**SM with a 20:0 acyl chain**

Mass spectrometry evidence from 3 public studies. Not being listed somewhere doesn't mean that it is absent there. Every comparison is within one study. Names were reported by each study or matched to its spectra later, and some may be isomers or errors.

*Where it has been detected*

• blood plasma (Homo sapiens) | 1 study
• umbilical cord blood plasma (Homo sapiens) | 1 study
• entorhinal cortex (Mus musculus) | 1 study
• primary visual cortex (Mus musculus) | 1 study